## Pseudomonas aeruginosa pchP (Phosphorylcholine phosphatase) [A0A0H2ZJA9]

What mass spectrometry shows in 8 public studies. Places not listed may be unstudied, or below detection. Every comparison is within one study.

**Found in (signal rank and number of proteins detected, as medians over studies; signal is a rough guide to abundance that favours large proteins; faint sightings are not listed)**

pellicle biofilm; #830 of 1800 (1 study)
cultured cells; #1800 of 3000 (7 studies, 1300 to 2600)
cultured cells (Pseudomonas aeruginosa with Pseudomonas phage WCHPA-P1); #2200 of 3400 (1 study)

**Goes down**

nutrient-replete growth vs 48 h nitrogen starvation [Pseudomonas aeruginosa UCBPP-PA14 cells in MOPS minimal medium]: 2.1× (n=4)